**Homo sapiens MRPL18 (Large ribosomal subunit protein uL18m) [Q9H0U6] (entries 1 to 269 of 538)**

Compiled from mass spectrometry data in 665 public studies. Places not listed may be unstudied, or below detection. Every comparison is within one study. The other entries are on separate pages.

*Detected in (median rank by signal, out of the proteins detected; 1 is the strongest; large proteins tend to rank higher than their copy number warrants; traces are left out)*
MAST109 cells; rank 1100 of 8700 (1 study)
Mast97 cells; rank 1100 of 8700 (1 study)
intestine; rank 640 of 2600 (1 study)
Merkel cell carcinoma xenograft tumor (Homo sapiens with Mus musculus); rank 1400 of 11000 (1 study)
KCNR cells; rank 1300 of 8700 (1 study)
EA.hy926 cells; rank 1300 of 7900 (2 studies, 860 to 1800)
CHP-212 cells; rank 710 of 1900 (1 study)
blastocyst; rank 1200 of 5800 (1 study)
MFM223 and MDA-MB-231 cells; rank 1400 of 6900 (1 study)
JHOC-5 cells; rank 1400 of 6900 (2 studies, 1100 to 1700)
NCI-H23 cells; rank 1400 of 6100 (2 studies, 1100 to 1600)
SW1463 cells; rank 1700 of 8600 (1 study)
IGROV1 cells; rank 1300 of 5200 (1 study)
KURAMOCHI cells; rank 1300 of 5100 (1 study)
induced hepatocytes; rank 1400 of 5900 (1 study)
A431 cells; rank 1700 of 7900 (3 studies, 1500 to 2500)
OVSAHO cells; rank 1300 of 5000 (1 study)
NIH:OVCAR-3 cells; rank 1300 of 4900 (1 study)
CaOV3 cells; rank 1400 of 5000 (1 study)
A2780 cells; rank 1600 of 7300 (3 studies, 1500 to 1700)
lung adenocarcinoma cells; rank 1600 of 7100 (2 studies, 930 to 2300)
colon goblet cells; rank 1600 of 6800 (1 study)
BE(2)-C cells; rank 1700 of 7400 (1 study)
ES-2 cells; rank 1400 of 4800 (1 study)
NCI-H292 cells; rank 1500 of 6000 (1 study)
neural progenitor cells; rank 1700 of 7300 (3 studies, 1700 to 3200)
2-cell embryo; rank 1600 of 6100 (1 study)
HL-60 cells; rank 1500 of 5400 (5 studies, 1000 to 3500)
KM12 cells; rank 1600 of 6700 (1 study)
MD55A3 cells; rank 1800 of 7700 (1 study)
H460 cells; rank 1700 of 6500 (1 study)
KM12C cells; rank 1700 of 6800 (1 study)
VL-17A cells; rank 1600 of 6100 (1 study)
N/TERT-1 keratinocytes; rank 1700 of 6900 (1 study)
double-positive cells; rank 1600 of 5800 (1 study)
germinal vesicle oocytes; rank 1700 of 6000 (1 study)
neurons; rank 1700 of 5800 (1 study)
SNU-387 cells; rank 1700 of 6300 (2 studies, 1500 to 1900)
prostate cancer cells; rank 2000 of 8400 (2 studies, 1500 to 2500)
Flp-In T-REx 293 cells; rank 2000 of 8300 (1 study)
bone marrow plasma cells; rank 1700 of 5900 (1 study)
lymphoma cell lines; rank 2100 of 9100 (1 study)
lung tumor; rank 1900 of 6800 (2 studies, 880 to 2800)
colon organoids; rank 2000 of 7500 (1 study)
LS180 cells; rank 2400 of 11000 (1 study)
H441 cells; rank 2000 of 7600 (3 studies, 1800 to 2100)
rectal cancer; rank 1400 of 4000 (1 study)
LNCaP cells; rank 1900 of 6400 (4 studies, 1800 to 4200)
HepG2 cells; rank 1900 of 6700 (17 studies, middle half 1600 to 2800)
IMR-90 cells; rank 2000 of 7500 (1 study)
SW620 cells; rank 1900 of 6800 (3 studies, 1900 to 3800)
H1299 cells; rank 2100 of 7500 (2 studies, 2000 to 2100)
HT-1080 cells; rank 2200 of 8200 (3 studies, 1700 to 3400)
prostate cancer organoids; rank 2000 of 7100 (1 study)
CD8+ CAR-T cells; rank 1900 of 6400 (1 study)
bladder cancer cell lines; rank 1700 of 4900 (1 study)
hematopoietic stem cells; rank 1400 of 3500 (1 study)
KM12SM cells; rank 2000 of 6700 (1 study)
143B cells; rank 1700 of 4500 (1 study)
NCI-H1975 cells; rank 2200 of 7900 (1 study)
BLM cells; rank 2200 of 7700 (1 study)
Panc-1 cells; rank 2100 of 7200 (4 studies, 1600 to 2700)
MV4-11 cells; rank 2000 of 6700 (5 studies, 1300 to 3000)
LS174T cells; rank 1900 of 6000 (1 study)
iPSC-derived cardiomyocytes; rank 1900 of 6000 (5 studies, 1800 to 3600)
induced neurons; rank 2400 of 8700 (2 studies, 1700 to 3000)
MCF-7 cells; rank 2000 of 6400 (11 studies, middle half 1700 to 2300)
SK-N-SH cells; rank 1500 of 3300 (1 study)
prostate tumor orthograft (Homo sapiens with Mus musculus); rank 1400 of 3000 (1 study)
mobilized peripheral blood CD34+ cells; rank 2300 of 8300 (1 study)
colorectal adenoma; rank 1900 of 5200 (2 studies, 1800 to 1900)
amniotic fluid cells; rank 1400 of 2700 (1 study)
astrocytes; rank 1700 of 4000 (3 studies, 1400 to 3000)
RPMI-8226 cells; rank 2100 of 6200 (2 studies, 1700 to 2500)
RERF-LC-KJ cells; rank 1500 of 3300 (1 study)
hepatocyte-like cells; rank 1500 of 3300 (1 study)
22Rv1 cells; rank 2100 of 6000 (5 studies, 1300 to 4100)
iPSC-derived dopaminergic neurons; rank 2600 of 8800 (1 study)
K562 cells; rank 2200 of 6100 (15 studies, middle half 1900 to 2600)
MM.1S cells; rank 2200 of 6400 (6 studies, 780 to 5700)
soleus muscle; rank 1900 of 4700 (2 studies, 1700 to 2100)
hepatic progenitor cells; rank 1600 of 3400 (1 study)
SU.86.86 cells; rank 2500 of 7900 (1 study)
HEK293T cells; rank 2200 of 6300 (24 studies, middle half 1900 to 3000)
OVCAR-3 cells; rank 2600 of 8700 (2 studies, 2000 to 3200)
CD4+ T cells; rank 2400 of 7700 (2 studies, 1400 to 3500)
skin tumor; rank 2300 of 6500 (1 study)
SH-SY5Y cells; rank 2400 of 7500 (11 studies, middle half 2100 to 3700)
leukemic stem/progenitor cells; rank 2500 of 7800 (1 study)
SK-MEL-147 cells; rank 2500 of 8000 (1 study)
LUHMES cells; rank 1900 of 4700 (2 studies, 1800 to 2100)
T-REx-293 cells; rank 2700 of 8900 (1 study)
KYSE-270 cells; rank 2600 of 8300 (1 study)
SK-N-SH cells (Homo sapiens with West Nile virus); rank 1600 of 3200 (1 study)
Huh7 cells; rank 2400 of 7300 (10 studies, middle half 1900 to 3500)
HT-29 cells; rank 2400 of 7100 (6 studies, 1900 to 4600)
imBMEP-A cells; rank 1700 of 3500 (1 study)
SK-N-SH cells (Homo sapiens with Japanese encephalitis virus); rank 1600 of 3200 (1 study)
SK-N-BE(2) cells; rank 2300 of 6600 (2 studies, 1500 to 3200)
SK-MEL-2 cells; rank 2300 of 6600 (1 study)
colorectal tumor; rank 2900 of 10000 (1 study)
AGS cells; rank 2100 of 5300 (3 studies, 1900 to 2300)
LP-1 cells; rank 2600 of 8100 (1 study)
choroid plexus organoids; rank 2300 of 6300 (1 study)
QBI-293 cells; rank 2400 of 7000 (1 study)
CD4+ CAR-T cells; rank 2100 of 5100 (1 study)
OV231 cells; rank 2500 of 7200 (1 study)
PEO1 cells; rank 2300 of 6300 (1 study)
CuFi-5 cells; rank 1800 of 3700 (1 study)
differentiated neurons; rank 1700 of 3200 (1 study)
RD cells; rank 2600 of 7700 (2 studies, 2400 to 2800)
RMG-1 cells; rank 1500 of 2500 (1 study)
NCI-H660 cells; rank 2900 of 9500 (1 study)
HK-2 cells (Homo sapiens with Severe acute respiratory syndrome coronavirus 2); rank 2000 of 4300 (1 study)
THP-1 macrophages; rank 2300 of 5500 (4 studies, 1100 to 3200)
embryonic stem cells; rank 2600 of 7200 (5 studies, 1400 to 5500)
iPSC-derived midbrain dopaminergic neurons; rank 2500 of 6800 (2 studies, 2300 to 2700)
HEK293 cells; rank 2600 of 7100 (31 studies, middle half 2200 to 3200)
SaOS-2 cells; rank 2200 of 5400 (2 studies, 1400 to 3100)
trophectoderm-like cells; rank 2900 of 8600 (1 study)
medulloblastoma tumor; rank 2800 of 8300 (1 study)
gastric cancer cell lines; rank 2700 of 7500 (1 study)
MEG-01 cells; rank 2600 of 7400 (1 study)
SW480 cells; rank 2500 of 6700 (6 studies, 2000 to 3400)
MCF10A cells; rank 2600 of 7200 (5 studies, 1400 to 3500)
PSN1 cells; rank 2900 of 8900 (1 study)
fibroblasts; rank 2600 of 6800 (3 studies, 1600 to 4700)
myocardium; rank 1700 of 2800 (1 study)
LX-2 cells; rank 2700 of 7300 (2 studies, 2600 to 2800)
HepaRG cells; rank 1500 of 2400 (1 study)
HEK293 Flp-In cells; rank 2900 of 8400 (1 study)
heart; rank 2000 of 4200 (1 study)
HCT116 cells; rank 2400 of 6000 (21 studies, middle half 2100 to 3200)
OE33 cells; rank 2300 of 5500 (1 study)
AML cells; rank 2500 of 6300 (2 studies, 1600 to 3400)
keratinocytes; rank 2200 of 4900 (1 study)
HFF-1 cells; rank 2600 of 6500 (2 studies, 2400 to 2700)
patient-derived tumoroids; rank 2600 of 6600 (1 study)
HPDE cells; rank 1600 of 2500 (1 study)
jejunal enterocytes; rank 2500 of 6200 (1 study)
HSC-6 cells; rank 1800 of 3200 (1 study)
iPSC-derived cardiac cells; rank 2600 of 6800 (1 study)
MOLM-13 cells; rank 2500 of 5800 (3 studies, 1300 to 3100)
A549 cells (Homo sapiens with Human adenovirus C serotype 5); rank 2400 of 5600 (1 study)
Calu-3 cells; rank 2800 of 7400 (2 studies, 2000 to 3500)
skin fibroblasts; rank 2400 of 5700 (3 studies, 2200 to 3300)
DKFZ-BT66 cells; rank 2400 of 5700 (1 study)
SK-N-BE(2)-C cells; rank 2200 of 4700 (1 study)
MIA PaCa-2 cells; rank 2400 of 5600 (8 studies, middle half 1400 to 3000)
skin organoid epidermis; rank 2700 of 7100 (1 study)
brain microvascular endothelial cells; rank 2300 of 4900 (5 studies, 1800 to 3900)
U2OS cells; rank 2500 of 6000 (10 studies, middle half 2100 to 3000)
induced pluripotent stem cells; rank 2900 of 7800 (11 studies, middle half 1800 to 3200)
U251 cells; rank 2300 of 5200 (3 studies, 2100 to 3600)
H4 neuroglioma cells; rank 1900 of 3500 (1 study)
cerebral organoids; rank 2600 of 6100 (3 studies, 2400 to 4200)
T24 cells; rank 2900 of 7700 (2 studies, 2100 to 3600)
MDA-MB-231 cells; rank 2500 of 5800 (14 studies, middle half 2000 to 3800)
neuroepithelial stem cells; rank 1900 of 3200 (1 study)
iPSC-derived neurons; rank 2700 of 6900 (3 studies, 1800 to 4200)
Flp-In 293 cells; rank 2900 of 7700 (1 study)
HaCaT cells; rank 2300 of 4900 (6 studies, 940 to 3900)
THP-1 cells (Homo sapiens with Semliki Forest virus); rank 2300 of 4900 (1 study)
glioblastoma primary cells; rank 1900 of 3200 (1 study)
kidney; rank 2300 of 4700 (2 studies, 1900 to 2700)
PC-3 cells; rank 2800 of 7200 (4 studies, 2600 to 3200)
SD-1 cells; rank 2500 of 5700 (1 study)
cardiac organoids; rank 2400 of 5200 (2 studies, 2100 to 2700)
DU145 cells; rank 2600 of 6200 (2 studies, 2300 to 3000)
neural stem cells; rank 3100 of 8400 (2 studies, 2800 to 3400)
SUM159PT cells; rank 2700 of 6400 (2 studies, 1300 to 4100)
OECM-1 cells; rank 2700 of 6700 (1 study)
RPTEC/TERT1 cells; rank 2100 of 4000 (1 study)
ABC-1 cells; rank 1900 of 3300 (1 study)
endothelial colony forming cells; rank 3100 of 8300 (1 study)
pancreatic β-like cell spheroids; rank 1600 of 2400 (1 study)
brainstem organoids; rank 1900 of 3000 (1 study)
exocrine pancreas; rank 2800 of 6700 (1 study)
EBC-1 cells; rank 2900 of 7100 (1 study)
SK-OV-3 cells; rank 2400 of 4800 (3 studies, 1600 to 2800)
liver metastasis; rank 2900 of 7000 (1 study)
Calu-3 cells (Homo sapiens with Severe acute respiratory syndrome coronavirus 2); rank 3000 of 7500 (2 studies, 2000 to 4000)
OPM-2 cells; rank 3100 of 8100 (1 study)
breast tumor; rank 2300 of 4600 (5 studies, 1400 to 4100)
A549 cells; rank 2900 of 7100 (18 studies, middle half 2100 to 3400)
A375R cells; rank 2600 of 5600 (1 study)
coronary artery endothelial cells; rank 2400 of 4800 (2 studies, 2000 to 2800)
LPS141 cells; rank 2800 of 6600 (1 study)
lung endothelial cells; rank 3200 of 8500 (1 study)
SCC-25 cells; rank 2000 of 3300 (1 study)
A549 cells (Homo sapiens with Influenza A virus); rank 2900 of 7100 (4 studies, 2600 to 3200)
liver sinusoidal endothelial cells; rank 2900 of 6800 (1 study)
aortic endothelial cells; rank 2700 of 6100 (2 studies, 2400 to 3000)
1321N1 cells; rank 3600 of 11000 (1 study)
MelJuSo cells; rank 2800 of 6700 (1 study)
OE19 cells; rank 2000 of 3200 (1 study)
pancreatic islets; rank 2700 of 5800 (2 studies, 2200 to 3100)
colon; rank 2400 of 4500 (4 studies, 910 to 3300)
Jurkat cells; rank 3000 of 7100 (8 studies, middle half 2400 to 3300)
heart left ventricle; rank 2600 of 5600 (2 studies, 2100 to 3200)
limbal epithelial stem cells; rank 2300 of 4100 (1 study)
RPE1 cells; rank 2200 of 3700 (2 studies, 1800 to 2500)
CA1 region of hippocampus; rank 2600 of 5300 (1 study)
NCI-H2030 cells; rank 2700 of 5600 (2 studies, 2000 to 3300)
transplanted colon organoids; rank 2400 of 4700 (1 study)
HAP1 cells; rank 3000 of 7100 (8 studies, middle half 2200 to 3500)
T47D cells; rank 2700 of 5700 (2 studies, 1800 to 3500)
ERα-CALUX cells; rank 2400 of 4700 (1 study)
pericytes; rank 2900 of 6500 (1 study)
BT-474 cells; rank 2800 of 6100 (3 studies, 2200 to 3500)
brain endothelial cells; rank 3300 of 8500 (1 study)
acute myeloid leukemia cells; rank 2300 of 4300 (1 study)
JSQ-3 cells; rank 2000 of 3300 (1 study)
NBL-S cells; rank 2200 of 3900 (1 study)
jejunal enteroids; rank 2900 of 6700 (1 study)
cultured cancer cells; rank 3300 of 8300 (1 study)
T cells; rank 2400 of 4400 (3 studies, 1800 to 2700)
MUTZ-3 cells; rank 2300 of 4200 (1 study)
right atrium; rank 2600 of 5200 (2 studies, 2500 to 2800)
A549-ACE2 cells (Homo sapiens with Severe acute respiratory syndrome-related coronavirus); rank 2500 of 4800 (1 study)
microglia; rank 3100 of 7200 (1 study)
A375 cells; rank 2900 of 6200 (10 studies, middle half 2500 to 3600)
stem cell-derived islets; rank 2500 of 4700 (1 study)
TT cells; rank 3300 of 8100 (1 study)
pericytes (Homo sapiens with Human immunodeficiency virus 1 with Severe acute respiratory syndrome coronavirus 2); rank 3000 of 6500 (1 study)
Burkitt lymphoma tumor; rank 2600 of 4900 (1 study)
pancreas; rank 2900 of 6200 (3 studies, 1600 to 3600)
cardiac endothelial cells; rank 3400 of 8400 (1 study)
PLB-985 cells; rank 2900 of 5900 (1 study)
hippocampus; rank 2700 of 5300 (1 study)
SIG-M5 cells; rank 2800 of 5800 (1 study)
A549-ACE2 cells; rank 2700 of 5100 (3 studies, 2400 to 3300)
THP-1 cells; rank 2900 of 6000 (11 studies, middle half 2300 to 3400)
AC16 cells; rank 3000 of 6500 (2 studies, 2900 to 3100)
gingival fibroblasts (Homo sapiens with Human alphaherpesvirus 1); rank 2700 of 5200 (1 study)
aortic smooth muscle cells; rank 2700 of 5300 (1 study)
OCI-AML3 cells; rank 2500 of 4500 (2 studies, 1300 to 3700)
Ishikawa cells; rank 3100 of 6800 (1 study)
dermal fibroblasts; rank 3000 of 6200 (4 studies, 2400 to 4700)
ChiPS4 cells; rank 2300 of 3900 (1 study)
pericytes (Homo sapiens with Severe acute respiratory syndrome coronavirus 2); rank 3000 of 6500 (1 study)
kidney endothelial cells; rank 3500 of 8500 (1 study)
kidney tubular epithelial cells; rank 3600 of 9200 (1 study)
iPSC-derived podocytes; rank 2200 of 3400 (1 study)
iPSC-derived cardiomyocyte differentiation culture; rank 2500 of 4400 (1 study)
liver endothelial cells; rank 3500 of 8400 (1 study)
LS1034 cells; rank 3400 of 7900 (1 study)
blood outgrowth endothelial cells; rank 3500 of 8300 (1 study)
Ramos cells; rank 2900 of 5500 (4 studies, 2100 to 3500)
RH36 cells; rank 2500 of 4300 (1 study)
bronchial epithelial cells; rank 2300 of 3700 (1 study)
cardiac microtissue; rank 2200 of 3300 (1 study)
SK-N-BE(2) cells (Homo sapiens with Human alphaherpesvirus 3); rank 2900 of 5600 (1 study)
intestinal organoid monolayers (Homo sapiens with microbial community); rank 3100 of 6300 (1 study)
bile duct; rank 2700 of 4600 (1 study)
SQ20B cells; rank 2200 of 3200 (1 study)
astrocytes (Homo sapiens with Human immunodeficiency virus 1 with Severe acute respiratory syndrome coronavirus 2); rank 2900 of 5600 (1 study)
HMy2.C1R cells; rank 3400 of 7700 (1 study)
SK-MEL-28 cells; rank 4100 of 11000 (1 study)
SK-BR-3 cells; rank 2600 of 4400 (2 studies, 2000 to 3300)
WM239A cells; rank 3400 of 7200 (1 study)
451Lu cells; rank 2500 of 4000 (1 study)
mesenchymal stem cells; rank 3200 of 6300 (3 studies, 1600 to 5000)
ME-1 cells; rank 3000 of 5800 (1 study)
left atrium; rank 2900 of 5300 (1 study)
HEK293A cells; rank 2600 of 4400 (1 study)
left ventricle; rank 3100 of 6100 (2 studies, 2600 to 3700)
differentiated neural progenitor cells; rank 3100 of 5900 (1 study)
A549-ACE2 cells (Homo sapiens with Severe acute respiratory syndrome coronavirus 2); rank 2900 of 5200 (3 studies, 2500 to 3400)